Afap1l1, Actin filament-associated protein 1-like 1, Rattus norvegicus [D4AB98]

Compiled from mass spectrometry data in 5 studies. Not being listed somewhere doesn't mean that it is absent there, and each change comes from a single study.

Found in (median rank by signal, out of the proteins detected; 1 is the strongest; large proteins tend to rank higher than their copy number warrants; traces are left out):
  lung	#2900 of 7600 (2 studies, 2200 to 3500)
  heart	#2700 of 6700 (1 study)
  primitive heart tube	#3900 of 7100 (1 study)

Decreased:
  Tbx18 transduction vs GFP transduction — neonatal rat ventricular myocytes in culture — 1.5× (n=5)